## Protein content of the wild-type mouse aortic arch (FFPE tissue) [1-244 of 2199]

Aortic arches were taken from 10-week-old wild-type mice and processed from formalin-fixed, paraffin-embedded sections: tissue was scraped from the slides and its proteins were digested for mass spectrometry. The aortic arch is an elastic artery whose wall is made mostly of smooth muscle cells set in layers of elastin and collagen. These animals serve as the healthy reference in a study of a mouse model of Hutchinson-Gilford progeria.

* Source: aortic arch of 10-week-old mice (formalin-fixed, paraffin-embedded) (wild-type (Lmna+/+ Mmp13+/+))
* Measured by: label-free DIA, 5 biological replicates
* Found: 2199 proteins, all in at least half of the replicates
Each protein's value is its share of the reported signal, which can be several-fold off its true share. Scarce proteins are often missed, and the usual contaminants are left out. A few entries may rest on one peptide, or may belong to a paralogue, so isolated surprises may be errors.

1. Col1a2 — 51000 ppm
2. Acta2 — 49000 ppm
3. H2bc9/H2bc4 — 18000 ppm
4. Actbl2 — 18000 ppm
5. H2ac25/Hist1h2af/H2ac12/… — 17000 ppm
6. Vim — 16000 ppm
7. Hba — 15000 ppm
8. Eln — 13000 ppm
9. Flna — 13000 ppm
10. Col1a1 — 12000 ppm
11. H4c1 — 9700 ppm
12. Myh11 — 8400 ppm
13. H3c2 — 7000 ppm
14. Actg2 — 6600 ppm
15. H1-2 — 6300 ppm
16. Myl6 — 5900 ppm
17. Tagln — 5900 ppm
18. Fbln5 — 5800 ppm
19. C1qa — 5200 ppm
20. Tpm1 — 5100 ppm
21. H1-4 — 5100 ppm
22. Fbn1 — 4900 ppm
23. Tagln2 — 4800 ppm
24. Lmna — 4500 ppm
25. Eef1a1 — 4200 ppm
26. Col4a2 — 4000 ppm
27. Asph — 4000 ppm
28. Col6a1 — 3700 ppm
29. Ltbp4 — 3700 ppm
30. Loxl1 — 3600 ppm
31. Gapdh — 3500 ppm
32. Hbb-b1 — 3200 ppm
33. Alb — 3100 ppm
34. Myl12b — 3000 ppm
35. Fhl1 — 3000 ppm
36. Col6a2 — 2900 ppm
37. Myl9 — 2900 ppm
38. Hspg2 — 2900 ppm
39. Vcl — 2800 ppm
40. Col2a1 — 2700 ppm
41. Atp5f1a — 2700 ppm
42. Map1s — 2700 ppm
43. Csrp1 — 2400 ppm
44. Kat8 — 2400 ppm
45. Mylk — 2400 ppm
46. Pkm — 2400 ppm
47. Bbs4 — 2400 ppm
48. Mycn — 2300 ppm
49. Arid3b — 2200 ppm
50. Ubb/Ubc/Rps27a/… — 2200 ppm
51. Bgn — 2100 ppm
52. Prelp — 2100 ppm
53. Cavin1 — 2100 ppm
54. Aoc3 — 2100 ppm
55. Anxa5 — 2000 ppm
56. Atp5f1b — 2000 ppm
57. Arap1 — 2000 ppm
58. Eif4h — 1900 ppm
59. Aco2 — 1900 ppm
60. Tgm2 — 1900 ppm
61. Col13a1 — 1900 ppm
62. Cnn1 — 1800 ppm
63. Mrps15 — 1800 ppm
64. Serpini2 — 1800 ppm
65. Anxa2 — 1800 ppm
66. Gstm1 — 1800 ppm
67. Evc2 — 1700 ppm
68. Ehd2 — 1700 ppm
69. Hsp90ab1 — 1700 ppm
70. Gstm2 — 1700 ppm
71. Msn — 1700 ppm
72. Ogn — 1600 ppm
73. S100a6 — 1600 ppm
74. Tubb4b — 1600 ppm
75. Csrp2 — 1500 ppm
76. H1-0 — 1500 ppm
77. Col18a1 — 1500 ppm
78. Nup85 — 1500 ppm
79. Smtn — 1500 ppm
80. Grhpr — 1500 ppm
81. Gsn — 1500 ppm
82. Tkt — 1500 ppm
83. Hnrnpa2b1 — 1500 ppm
84. Col5a1 — 1400 ppm
85. Anxa6 — 1400 ppm
86. Dpysl3 — 1400 ppm
87. Myh10 — 1400 ppm
88. Hspb1 — 1400 ppm
89. Hibch — 1300 ppm
90. H1-5 — 1300 ppm
91. Nono — 1300 ppm
92. Tln1 — 1300 ppm
93. Lox — 1300 ppm
94. Calm1 — 1300 ppm
95. Hspa5 — 1200 ppm
96. Postn — 1200 ppm
97. Dcn — 1200 ppm
98. Fn1 — 1200 ppm
99. Ca3 — 1200 ppm
100. Ldha — 1200 ppm
101. Fasn — 1200 ppm
102. Cavin3 — 1200 ppm
103. Rdx — 1200 ppm
104. Hspa2 — 1200 ppm
105. Aldh2 — 1200 ppm
106. Dpt — 1100 ppm
107. Gpd1 — 1100 ppm
108. Aldoa — 1100 ppm
109. Lpp — 1100 ppm
110. Pdia3 — 1100 ppm
111. Nkain4 — 1100 ppm
112. Mfap4 — 1100 ppm
113. Prdx1 — 1100 ppm
114. Wdr1 — 1100 ppm
115. Gsdma2 — 1100 ppm
116. Rtn4 — 1000 ppm
117. Ptgis — 1000 ppm
118. Zyx — 1000 ppm
119. Pdlim7 — 1000 ppm
120. Hsp90b1 — 1000 ppm
121. Acss3 — 980 ppm
122. Slmap — 980 ppm
123. Cyb5r3 — 970 ppm
124. Ppia — 970 ppm
125. Pvalb — 960 ppm
126. Flnb — 950 ppm
127. Acadm — 950 ppm
128. Actn1 — 940 ppm
129. Pdha1 — 920 ppm
130. Sumf2 — 920 ppm
131. Pdlim1 — 920 ppm
132. Prdx2 — 900 ppm
133. Cs — 890 ppm
134. Hnrnpk — 870 ppm
135. Dstn — 850 ppm
136. Pgm5 — 850 ppm
137. Ttn — 840 ppm
138. Rpap1 — 830 ppm
139. Ywhab — 820 ppm
140. Cbr2 — 820 ppm
141. Eef2 — 820 ppm
142. Otol1 — 820 ppm
143. Hadhb — 820 ppm
144. Smg1 — 810 ppm
145. Fmo2 — 800 ppm
146. Hk2 — 790 ppm
147. Col5a2 — 790 ppm
148. S100a11 — 790 ppm
149. Fabp4 — 780 ppm
150. Trim32 — 770 ppm
151. Ywhaz — 770 ppm
152. Prkag2 — 760 ppm
153. Mfge8 — 750 ppm
154. Apoa4 — 750 ppm
155. Psat1 — 750 ppm
156. Bcr — 740 ppm
157. Dpysl2 — 740 ppm
158. Lmod1 — 740 ppm
159. Mcam — 730 ppm
160. Mtco2 — 730 ppm
161. Lgals1 — 730 ppm
162. Eno1 — 730 ppm
163. Dlat — 710 ppm
164. Mdh1 — 700 ppm
165. Ckb — 700 ppm
166. Bcam — 700 ppm
167. Dlst — 700 ppm
168. Cog5 — 690 ppm
169. Acaa2 — 670 ppm
170. Mdh2 — 670 ppm
171. Hspa8 — 670 ppm
172. Lmcd1 — 660 ppm
173. Ctbp1 — 660 ppm
174. Tma16 — 650 ppm
175. Prdx5 — 640 ppm
176. Ykt6 — 640 ppm
177. Etfa — 640 ppm
178. Anxa1 — 640 ppm
179. Dld — 630 ppm
180. Sod1 — 630 ppm
181. Col15a1 — 630 ppm
182. Mon2 — 620 ppm
183. Fabp3 — 610 ppm
184. Bckdk — 610 ppm
185. Stk25 — 600 ppm
186. Cox5a — 600 ppm
187. Ogdh — 590 ppm
188. Lamc1 — 590 ppm
189. Hnrnpa3 — 580 ppm
190. Itga8 — 580 ppm
191. Itgb1 — 580 ppm
192. Rrbp1 — 580 ppm
193. Myo1c — 580 ppm
194. Col14a1 — 570 ppm
195. Emilin1 — 570 ppm
196. Etfb — 570 ppm
197. Tubb5 — 570 ppm
198. Ephx1 — 570 ppm
199. Syvn1 — 570 ppm
200. Acadvl — 560 ppm
201. Rac1 — 560 ppm
202. Aebp1 — 550 ppm
203. Cnn3 — 550 ppm
204. Lum — 540 ppm
205. H1-1 — 540 ppm
206. Tinagl1 — 530 ppm
207. Hnrnpu — 510 ppm
208. Des — 510 ppm
209. Ppp1r12a — 510 ppm
210. Ucp1 — 510 ppm
211. Aspn — 500 ppm
212. Ltbp1 — 500 ppm
213. Eea1 — 500 ppm
214. Rras — 500 ppm
215. Rpl18 — 500 ppm
216. Atp2a1 — 500 ppm
217. Dpysl4 — 500 ppm
218. Rps25 — 500 ppm
219. Lamb2 — 500 ppm
220. Npnt — 490 ppm
221. Gnas — 490 ppm
222. Gdi2 — 490 ppm
223. Sdha — 480 ppm
224. Hspd1 — 480 ppm
225. Cfl1 — 480 ppm
226. Rap1a — 480 ppm
227. Crip2 — 480 ppm
228. Hspa9 — 480 ppm
229. Fblim1 — 470 ppm
230. S100a10 — 470 ppm
231. Uqcrc2 — 470 ppm
232. Acly — 470 ppm
233. Arhgdia — 470 ppm
234. Hadha — 460 ppm
235. Pebp1 — 460 ppm
236. Tmed9 — 460 ppm
237. Fbn2 — 460 ppm
238. H2bc3 — 460 ppm
239. Eftud2 — 460 ppm
240. Uqcrc1 — 460 ppm
241. Rps14 — 460 ppm
242. Cox6b1 — 460 ppm
243. Arpc4 — 450 ppm
244. Ppp1r12b — 450 ppm

The most abundant proteins fit an elastic artery: fibrillar collagens, elastin, fibrillin-1, fibulin-5 and LTBP4 of the elastic lamellae, along with the smooth muscle contractile machinery (smooth muscle actin, myosin-11, transgelin, tropomyosin). Hemoglobin, albumin and complement C1q come from blood retained in the vessel. Collagen type II is normally a cartilage protein and may reflect adjacent tissue captured during dissection.